**HEL-S-2, Epididymis secretory protein Li 2, Homo sapiens**

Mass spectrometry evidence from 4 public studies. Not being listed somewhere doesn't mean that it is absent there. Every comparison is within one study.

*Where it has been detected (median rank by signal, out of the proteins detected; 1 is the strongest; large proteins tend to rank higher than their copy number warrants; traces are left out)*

craniopharyngioma | rank 1100 of 5300 (1 study)
blood platelets | rank 2600 of 4100 (1 study)

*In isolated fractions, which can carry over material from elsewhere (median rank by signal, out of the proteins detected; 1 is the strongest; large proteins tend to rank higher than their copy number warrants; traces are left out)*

RPE-1 cells, culture medium | rank 93 of 410 (1 study)
Man-13 embryonic stem cells, culture medium | rank 230 of 2300 (1 study)